## Pseudomonas aeruginosa rmlB (dTDP-glucose 4,6-dehydratase)

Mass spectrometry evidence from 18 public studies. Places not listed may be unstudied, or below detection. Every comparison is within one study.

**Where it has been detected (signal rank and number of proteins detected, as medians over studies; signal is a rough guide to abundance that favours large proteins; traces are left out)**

cultured cells	no. 370 of 2800 (13 studies, middle half 260 to 470)
cultured cells (Pseudomonas aeruginosa with Pseudomonas phage phiKZ)	no. 540 of 3000 (2 studies, 490 to 580)
pellicle biofilm	no. 490 of 1800 (1 study)
cultured cells (Pseudomonas aeruginosa with Pseudomonas phage WCHPA-P1)	no. 1000 of 3400 (1 study)
intracellular in epithelial cells (Pseudomonas aeruginosa with Homo sapiens)	no. 1200 of 4200 (1 study)

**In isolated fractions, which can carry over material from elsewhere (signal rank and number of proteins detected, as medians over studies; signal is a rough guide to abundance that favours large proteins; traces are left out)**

cultured cells, soluble fraction	no. 280 of 2200 (1 study)
cultured cells, cell surface	no. 240 of 930 (1 study)

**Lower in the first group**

Pseudomonas aeruginosa PA14 cultures | SsoPox W263I lactonase vs inactive SsoPox 5A8 | 40-fold (n=4)
Pseudomonas aeruginosa PA14 cultures | SsoPox W263I plus GcL lactonases vs inactive SsoPox 5A8 | 22-fold (n=4)
Pseudomonas aeruginosa UCBPP-PA14 cells in MOPS minimal medium | nutrient-replete growth vs 48 h nitrogen starvation | 2.6-fold (n=4)